ZMO1984 (Aldo/keto reductase) in Zymomonas mobilis

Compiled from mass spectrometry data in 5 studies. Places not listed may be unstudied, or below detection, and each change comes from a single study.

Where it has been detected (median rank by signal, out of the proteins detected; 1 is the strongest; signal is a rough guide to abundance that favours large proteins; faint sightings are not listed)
- cultured cells: rank 750 of 1500 (5 studies, 590 to 1100)

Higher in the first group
- cell pellets of Zymomonas mobilis ZM4 expressing Caulobacter crescentus glycosyl hydrolase GH3; cellobiose-adapted growth vs glucose growth: 3.5x (n=3)
- extracellular fraction (culture supernatant) of Zymomonas mobilis ZM4 expressing Caulobacter crescentus glycosyl hydrolase GH3; cellobiose-adapted growth vs glucose growth: 3x (n=3)
- Zymomonas mobilis ZM4 cells grown in rich medium with glucose; aerobic vs anaerobic growth, rich medium, growth phase: 3.3x (n=3)
- Zymomonas mobilis ZM4 cells grown in rich medium with glucose; aerobic vs anaerobic growth, rich medium, stationary phase: 3.8x (n=3)
- Zymomonas mobilis ZM4 cultures grown anaerobically; 0.15 M isobutanol vs untreated minimal medium: 2.4x (n=4)

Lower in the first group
- Zymomonas mobilis ZM4 cells grown in minimal medium with glucose vs Zymomonas mobilis ZM4 cells grown in rich medium with glucose; minimal vs rich medium, anaerobic, stationary phase: 1.6x (n=3)